Aminopeptidase (Dmel\CG31198) in Drosophila melanogaster [Q8IN25]

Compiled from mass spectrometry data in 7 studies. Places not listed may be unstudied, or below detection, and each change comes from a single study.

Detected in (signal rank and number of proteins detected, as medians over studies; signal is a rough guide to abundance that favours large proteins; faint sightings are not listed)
- prepupa [#360 of 6900 (1 study)]
- larva [#410 of 5100 (2 studies, 350 to 470)]
- midgut [#290 of 1900 (2 studies, 19 to 560)]
- whole body [#860 of 4300 (2 studies, 750 to 960)]

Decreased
- P. entomophila infection (6 h) vs uninfected — dissected guts of adult male Drosophila melanogaster — 2× (n=5)
- P. entomophila infection (16 h) vs uninfected — dissected guts of adult male Drosophila melanogaster — 3.5× (n=5)
- P. entomophila infection (16 h) vs uninfected — dissected guts of adult female Drosophila melanogaster — 4.9× (n=5)